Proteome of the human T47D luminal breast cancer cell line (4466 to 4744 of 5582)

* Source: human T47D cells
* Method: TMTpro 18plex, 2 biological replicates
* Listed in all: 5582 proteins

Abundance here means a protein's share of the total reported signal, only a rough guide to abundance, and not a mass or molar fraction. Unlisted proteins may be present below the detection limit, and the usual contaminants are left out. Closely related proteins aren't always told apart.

NADH dehydrogenase [ubiquinone] 1 alpha subcomplex subunit 7 (NDUFA7): 41 ppm; Phospholipid-transporting ATPase IG (ATP11C): 41 ppm; Small COPII coat GTPase SAR1B (SAR1B): 41 ppm; Dehydrogenase/reductase SDR family member 11 (DHRS11): 41 ppm; Vacuolar protein sorting-associated protein 54 (VPS54): 41 ppm; ATP-dependent DNA helicase Q5 (RECQL5): 41 ppm; ER membrane protein complex subunit 4 (EMC4): 41 ppm; Transmembrane ascorbate-dependent reductase CYB561 (CYB561): 41 ppm; Centromere protein M (CENPM): 41 ppm; All trans-polyprenyl-diphosphate synthase PDSS2 (PDSS2): 41 ppm; SRSF protein kinase 2 (SRPK2): 41 ppm; WD repeat-containing protein 72 (WDR72): 41 ppm; Origin recognition complex subunit 4 (ORC4): 41 ppm; Receptor-interacting serine/threonine-protein kinase 2 (RIPK2): 41 ppm; Transmembrane protein 168 (TMEM168): 41 ppm; Transcription initiation factor TFIID subunit 9B (TAF9B): 41 ppm; Exosome complex component RRP41 (EXOSC4): 41 ppm; DNA-dependent metalloprotease SPRTN (SPRTN): 41 ppm; Ras-related protein Rap-2c (RAP2C): 41 ppm.
RNA-binding protein with multiple splicing (RBPMS): 41 ppm; DCC-interacting protein 13-beta (APPL2): 41 ppm; Filamin-binding LIM protein 1 (FBLIM1): 41 ppm; Zinc finger HIT domain-containing protein 3 (ZNHIT3): 41 ppm; NAD-dependent protein deacetylase sirtuin-1 (SIRT1): 41 ppm; Dephospho-CoA kinase domain-containing protein (DCAKD): 41 ppm; Regulation of nuclear pre-mRNA domain-containing protein 2 (RPRD2): 41 ppm; Alpha-1,2-mannosyltransferase ALG9 (ALG9): 41 ppm; Tubulin beta-4B chain (TUBB4B): 41 ppm; Phosphatidylserine decarboxylase proenzyme, mitochondrial (PISD): 41 ppm; ATP synthase F(1) complex subunit epsilon, mitochondrial (ATP5F1E): 41 ppm; Pleckstrin homology-like domain family A member 3 (PHLDA3): 41 ppm; Target of Myb1 membrane trafficking protein (TOM1): 41 ppm; Large ribosomal subunit protein mL62 (MRPL58): 41 ppm; UDP-N-acetylglucosamine transporter (SLC35A3): 41 ppm; Oxysterol-binding protein-related protein 3 (OSBPL3): 41 ppm; AP-4 complex subunit mu-1 (AP4M1): 41 ppm; N-alpha-acetyltransferase 16, NatA auxiliary subunit (NAA16): 40 ppm; Testis-specific Y-encoded-like protein 1 (TSPYL1): 40 ppm.
Cytochrome c oxidase assembly factor 7 (COA7): 40 ppm; Proton-coupled zinc antiporter SLC30A1 (SLC30A1): 40 ppm; Transcription factor E2F4 (E2F4): 40 ppm; E3 ubiquitin-protein ligase RNF25 (RNF25): 40 ppm; Protein dpy-30 homolog (DPY30): 40 ppm; Protein IMPACT (IMPACT): 40 ppm; Cytokine receptor-like factor 3 (CRLF3): 40 ppm; Mitochondrial import inner membrane translocase subunit Tim10 (TIMM10): 40 ppm; Tyrosine-protein phosphatase non-receptor type 6 (PTPN6): 40 ppm; 3-keto-steroid reductase/17-beta-hydroxysteroid dehydrogenase 7 (HSD17B7): 40 ppm; Amyloid beta precursor protein binding family B member 2 (APBB2): 40 ppm; Putative RNA-binding protein 15B (RBM15B): 40 ppm; Cyclin-T1 (CCNT1): 40 ppm; Fanconi anemia group A protein (FANCA): 40 ppm; Ubiquitin carboxyl-terminal hydrolase BAP1 (BAP1): 40 ppm; Serine/threonine-protein phosphatase 2A catalytic subunit alpha isoform (PPP2CA): 40 ppm; Cysteine and histidine-rich protein 1 (CYHR1): 40 ppm; Lys-63-specific deubiquitinase BRCC36 (BRCC3): 40 ppm; DNA polymerase alpha subunit B (POLA2): 40 ppm.
Ubiquitin-like protein 5 (UBL5): 40 ppm; Cytochrome b-c1 complex subunit 8 (UQCRQ): 40 ppm; Pleckstrin homology domain-containing family M member 2 (PLEKHM2): 40 ppm; Lysosomal cobalamin transporter ABCD4 (ABCD4): 40 ppm; DNA polymerase epsilon subunit 3 (POLE3): 40 ppm; COMM domain-containing protein 10 (COMMD10): 40 ppm; Probable RNA-binding protein 18 (RBM18): 40 ppm; Histone acetyltransferase KAT7 (KAT7): 40 ppm; Inositol polyphosphate 5-phosphatase K (INPP5K): 40 ppm; Zinc finger and BTB domain-containing protein 21 (ZBTB21): 40 ppm; CREB-regulated transcription coactivator 2 (CRTC2): 40 ppm; StAR-related lipid transfer protein 7, mitochondrial (STARD7): 40 ppm; ATPase family AAA domain-containing protein 3B (ATAD3B): 40 ppm; Transcription factor JunD (JUND): 40 ppm; SWI/SNF-related matrix-associated actin-dependent regulator of chromatin subfamily B member 1 (SMARCB1): 40 ppm; Glucocorticoid receptor (NR3C1): 40 ppm; Podocalyxin (PODXL): 40 ppm; Borealin (CDCA8): 40 ppm; Glutaredoxin-related protein 5, mitochondrial (GLRX5): 40 ppm.
Epithelial cell adhesion molecule (EPCAM): 40 ppm; Kinesin-like protein KIF15 (KIF15): 40 ppm; Phosphatidylinositol-3,5-bisphosphate 3-phosphatase MTMR2 (MTMR2): 40 ppm; Membrane-bound acylglycerophosphatidylinositol O-acyltransferase MBOAT7 (MBOAT7): 40 ppm; Glycolipid transfer protein (GLTP): 39 ppm; SPATS2-like protein (SPATS2L): 39 ppm; Glucocorticoid-induced transcript 1 protein (GLCCI1): 39 ppm; Forkhead box protein K1 (FOXK1): 39 ppm; Ubiquitin-conjugating enzyme E2 R2 (UBE2R2): 39 ppm; Deaminated glutathione amidase (NIT1): 39 ppm; GA-binding protein alpha chain (GABPA): 39 ppm; Sperm-associated antigen 1 (SPAG1): 39 ppm; Bifunctional polynucleotide phosphatase/kinase (PNKP): 39 ppm; RBBP8 N-terminal-like protein (RBBP8NL): 39 ppm; Leucine zipper putative tumor suppressor 2 (LZTS2): 39 ppm; Thyroid receptor-interacting protein 6 (TRIP6): 39 ppm; Terminal uridylyltransferase 7 (TUT7): 39 ppm; E3 ubiquitin-protein ligase AMFR (AMFR): 39 ppm; Nuclear receptor coactivator 3 (NCOA3): 39 ppm.
High affinity cationic amino acid transporter 1 (SLC7A1): 39 ppm; Intron Large complex component GCFC2 (GCFC2): 39 ppm; D-glucuronyl C5-epimerase (GLCE): 39 ppm; Involucrin (IVL): 39 ppm; Serine/threonine-protein kinase Chk2 (CHEK2): 39 ppm; Cell surface glycoprotein MUC18 (MCAM): 39 ppm; Transcription factor AP-4 (TFAP4): 39 ppm; Alpha-1,3-mannosyl-glycoprotein 2-beta-N-acetylglucosaminyltransferase (MGAT1): 39 ppm; Molybdenum cofactor sulfurase (MOCOS): 39 ppm; PR domain zinc finger protein 2 (PRDM2): 39 ppm; Transcription initiation factor TFIID subunit 6 (TAF6): 39 ppm; Nonsense-mediated mRNA decay factor SMG7 (SMG7): 39 ppm; Synaptosomal-associated protein 47 (SNAP47): 39 ppm; Pleckstrin homology-like domain family B member 1 (PHLDB1): 39 ppm; Rab GTPase-binding effector protein 2 (RABEP2): 39 ppm; General transcription factor IIH subunit 2 (GTF2H2): 39 ppm; Terminal uridylyltransferase 4 (TUT4): 39 ppm; M-phase phosphoprotein 8 (MPHOSPH8): 39 ppm; Glucose 1,6-bisphosphate synthase (PGM2L1): 39 ppm.
Transcription cofactor vestigial-like protein 4 (VGLL4): 39 ppm; Patatin-like phospholipase domain-containing protein 6 (PNPLA6): 39 ppm; DNA repair protein RAD51 homolog 2 (RAD51B): 39 ppm; Putative ATP-dependent RNA helicase DHX57 (DHX57): 39 ppm; Ras-related protein Rab-31 (RAB31): 39 ppm; Grainyhead-like protein 2 homolog (GRHL2): 38 ppm; Mitogen-activated protein kinase kinase kinase 2 (MAP3K2): 38 ppm; Fermitin family homolog 1 (FERMT1): 38 ppm; Homer protein homolog 3 (HOMER3): 38 ppm; Copine-8 (CPNE8): 38 ppm; Selenoprotein H (SELENOH): 38 ppm; DmX-like protein 1 (DMXL1): 38 ppm; HCLS1-associated protein X-1 (HAX1): 38 ppm; Septin-6 (SEPTIN6): 38 ppm; Dysbindin (DTNBP1): 38 ppm; E3 ubiquitin-protein ligase NEDD4 (NEDD4): 38 ppm; SNARE-associated protein Snapin (SNAPIN): 38 ppm; E3 ubiquitin-protein ligase SIAH2 (SIAH2): 38 ppm; Large ribosomal subunit protein eL29 (RPL29): 38 ppm.
U6 snRNA-associated Sm-like protein LSm6 (LSM6): 38 ppm; ER membrane protein complex subunit 5 (MMGT1): 38 ppm; tRNA (guanine(10)-N(2))-methyltransferase TRMT11 (TRMT11): 38 ppm; Coronin-2A (CORO2A): 38 ppm; Lysosomal membrane ascorbate-dependent ferrireductase CYB561A3 (CYB561A3): 38 ppm; Histone RNA hairpin-binding protein (SLBP): 38 ppm; Protein POF1B (POF1B): 38 ppm; Fasciculation and elongation protein zeta-2 (FEZ2): 38 ppm; Inositol 1,4,5-trisphosphate receptor-interacting protein-like 2 (ITPRIPL2): 38 ppm; Histone-lysine N-methyltransferase NSD3 (NSD3): 38 ppm; Carbohydrate sulfotransferase 14 (CHST14): 38 ppm; Long-chain fatty acid transport protein 6 (SLC27A6): 38 ppm; Sodium-dependent phosphate transporter 1 (SLC20A1): 38 ppm; Splicing factor YJU2 (YJU2): 38 ppm; N-alpha-acetyltransferase 20 (NAA20): 38 ppm; Chromatin assembly factor 1 subunit A (CHAF1A): 38 ppm; Muskelin (MKLN1): 38 ppm; Thioredoxin domain-containing protein 15 (TXNDC15): 38 ppm; Monocarboxylate transporter 2 (SLC16A7): 38 ppm.
Leucine-rich repeat and WD repeat-containing protein 1 (LRWD1): 38 ppm; Death-associated protein 1 (DAP): 38 ppm; Peptidyl-prolyl cis-trans isomerase FKBP9 (FKBP9): 38 ppm; Isochorismatase domain-containing protein 2 (ISOC2): 37 ppm; Immediate early response 3-interacting protein 1 (IER3IP1): 37 ppm; 2-5A-dependent ribonuclease (RNASEL): 37 ppm; Cell adhesion molecule 1 (CADM1): 37 ppm; Perilipin-2 (PLIN2): 37 ppm; Ceramide synthase 5 (CERS5): 37 ppm; Protein KHNYN (KHNYN): 37 ppm; Lysine-specific histone demethylase 2 (KDM1B): 37 ppm; EKC/KEOPS complex subunit TPRKB (TPRKB): 37 ppm; NADPH-dependent diflavin oxidoreductase 1 (NDOR1): 37 ppm; Hamartin (TSC1): 37 ppm; Coiled-coil domain-containing protein 93 (CCDC93): 37 ppm; Laminin subunit beta-2 (LAMB2): 37 ppm; ATP-binding cassette sub-family C member 4 (ABCC4): 37 ppm; Low density lipoprotein receptor adapter protein 1 (LDLRAP1): 37 ppm; CD44 antigen (CD44): 37 ppm.
Sterol regulatory element-binding protein 1 (SREBF1): 37 ppm; Oxidation resistance protein 1 (OXR1): 37 ppm; FLYWCH family member 2 (FLYWCH2): 37 ppm; DNA-3-methyladenine glycosylase (MPG): 37 ppm; Autophagy-related protein 9A (ATG9A): 37 ppm; Exostosin-2 (EXT2): 37 ppm; Splicing factor, arginine/serine-rich 19 (SCAF1): 37 ppm; Transmembrane protein 11, mitochondrial (TMEM11): 37 ppm; NCK-interacting protein with SH3 domain (NCKIPSD): 37 ppm; Tubulin-specific chaperone C (TBCC): 37 ppm; Thyroid transcription factor 1-associated protein 26 (CCDC59): 37 ppm; AP-4 complex subunit beta-1 (AP4B1): 37 ppm; Zinc finger FYVE domain-containing protein 1 (ZFYVE1): 37 ppm; Arf-GAP with SH3 domain, ANK repeat and PH domain-containing protein 3 (ASAP3): 37 ppm; Centrosome-associated protein CEP250 (CEP250): 37 ppm; Glycerol-3-phosphate acyltransferase 1, mitochondrial (GPAM): 37 ppm; Semaphorin-7A (SEMA7A): 37 ppm; Nuclear receptor coactivator 7 (NCOA7): 37 ppm; Queuosine 5'-phosphate N-glycosylase/hydrolase (QNG1): 37 ppm.
ADP-ribosylation factor-like protein 6-interacting protein 4 (ARL6IP4): 37 ppm; Telomerase-binding protein EST1A (SMG6): 37 ppm; E3 ubiquitin-protein ligase DTX3L (DTX3L): 37 ppm; Transcription factor IIIB 90 kDa subunit (BRF1): 37 ppm; Mitoguardin 1 (MIGA1): 37 ppm; Centromere protein N (CENPN): 37 ppm; Atlastin-2 (ATL2): 37 ppm; Serine/threonine/tyrosine-interacting protein (STYX): 37 ppm; Microtubule-associated protein RP/EB family member 3 (MAPRE3): 37 ppm; PR domain zinc finger protein 10 (PRDM10): 36 ppm; Protein FAM3A (FAM3A): 36 ppm; Dynein light chain Tctex-type 1 (DYNLT1): 36 ppm; Kinesin-like protein KIF18A (KIF18A): 36 ppm; Ganglioside-induced differentiation-associated protein 2 (GDAP2): 36 ppm; ER lumen protein-retaining receptor 1 (KDELR1): 36 ppm; PHD finger protein 10 (PHF10): 36 ppm; Partitioning defective 6 homolog alpha (PARD6A): 36 ppm; Probable E3 ubiquitin-protein ligase IRF2BPL (IRF2BPL): 36 ppm; Ribosomal protein S6 kinase alpha-4 (RPS6KA4): 36 ppm.
Cytospin-B (SPECC1): 36 ppm; Trafficking protein particle complex subunit 12 (TRAPPC12): 36 ppm; GDP-fucose protein O-fucosyltransferase 2 (POFUT2): 36 ppm; Superoxide dismutase [Cu-Zn] (SOD1): 36 ppm; Copper transport protein ATOX1 (ATOX1): 36 ppm; Protein KIBRA (WWC1): 36 ppm; FERM domain-containing protein 8 (FRMD8): 36 ppm; Metalloproteinase inhibitor 2 (TIMP2): 36 ppm; Septin-5 (SEPTIN5): 36 ppm; MTOR-associated protein MEAK7 (MEAK7): 36 ppm; Coiled-coil domain-containing protein 174 (CCDC174): 36 ppm; Kelch-like protein 13 (KLHL13): 36 ppm; Large ribosomal subunit protein uL10m (MRPL10): 36 ppm; Ectopic P granules protein 5 homolog (EPG5): 36 ppm; Acyl-CoA:lysophosphatidylglycerol acyltransferase 1 (LPGAT1): 36 ppm; Mitochondrial fission factor (MFF): 36 ppm; Putative peptidyl-tRNA hydrolase PTRHD1 (PTRHD1): 36 ppm; Roquin-2 (RC3H2): 36 ppm; RanBP-type and C3HC4-type zinc finger-containing protein 1 (RBCK1): 36 ppm.
DNA-binding protein RFXANK (RFXANK): 36 ppm; Probable aminopeptidase NPEPL1 (NPEPL1): 36 ppm; Signal peptidase complex catalytic subunit SEC11C (SEC11C): 36 ppm; Small ribosomal subunit protein eS27 (RPS27): 36 ppm; Nebulette (NEBL): 36 ppm; CD81 antigen (CD81): 36 ppm; KN motif and ankyrin repeat domain-containing protein 1 (KANK1): 36 ppm; BTB/POZ domain-containing protein KCTD15 (KCTD15): 36 ppm; ATP-binding cassette sub-family D member 1 (ABCD1): 36 ppm; DNA methyltransferase 1-associated protein 1 (DMAP1): 36 ppm; Baculoviral IAP repeat-containing protein 5 (BIRC5): 36 ppm; Histone H2B type 1-A (H2BC1): 35 ppm; Diphosphoinositol polyphosphate phosphohydrolase 1 (NUDT3): 35 ppm; BTB/POZ domain-containing protein KCTD12 (KCTD12): 35 ppm; Polyisoprenoid diphosphate/phosphate phosphohydrolase PLPP6 (PLPP6): 35 ppm; RNA-binding protein with serine-rich domain 1 (RNPS1): 35 ppm; Fructosamine-3-kinase (FN3K): 35 ppm; Mechanosensitive cation channel TMEM63A (TMEM63A): 35 ppm; Steroid hormone receptor ERR1 (ESRRA): 35 ppm.
Protein Jade-3 (JADE3): 35 ppm; SRC kinase signaling inhibitor 1 (SRCIN1): 35 ppm; Adenylate cyclase type 3 (ADCY3): 35 ppm; Magnesium transporter NIPA2 (NIPA2): 35 ppm; Transcription factor Gibbin (AHDC1): 35 ppm; Fanconi anemia group J protein (BRIP1): 35 ppm; Transmembrane emp24 domain-containing protein 7 (TMED7): 35 ppm; Cytoskeleton-associated protein 2 (CKAP2): 35 ppm; Protein-tyrosine kinase 2-beta (PTK2B): 35 ppm; Acyl-coenzyme A diphosphatase NUDT19 (NUDT19): 35 ppm; Neural cell adhesion molecule L1 (L1CAM): 35 ppm; F-box/LRR-repeat protein 8 (FBXL8): 35 ppm; NHS-like protein 1 (NHSL1): 35 ppm; Splicing factor 3B subunit 6 (SF3B6): 35 ppm; Protein O-linked-mannose beta-1,2-N-acetylglucosaminyltransferase 1 (POMGNT1): 35 ppm; Tyrosine-protein kinase Fer (FER): 35 ppm; Zinc finger FYVE domain-containing protein 26 (ZFYVE26): 35 ppm; E3 ubiquitin-protein ligase MARCHF5 (MARCHF5): 35 ppm; Ras-related protein Rab-22A (RAB22A): 35 ppm.
Zinc finger FYVE domain-containing protein 16 (ZFYVE16): 35 ppm; High affinity cAMP-specific and IBMX-insensitive 3',5'-cyclic phosphodiesterase 8A (PDE8A): 35 ppm; Acyl-CoA (8-3)-desaturase (FADS1): 35 ppm; Protein FAM136A (FAM136A): 35 ppm; Histone H3.3 (H3-3A): 35 ppm; Pleckstrin homology-like domain family B member 2 (PHLDB2): 35 ppm; CCR4-NOT transcription complex subunit 6 (CNOT6): 34 ppm; Cartilage-associated protein (CRTAP): 34 ppm; Eukaryotic translation initiation factor 4E-binding protein 1 (EIF4EBP1): 34 ppm; COMM domain-containing protein 6 (COMMD6): 34 ppm; Cytotoxic granule associated RNA binding protein TIA1 (TIA1): 34 ppm; MOB-like protein phocein (MOB4): 34 ppm; Breakpoint cluster region protein (BCR): 34 ppm.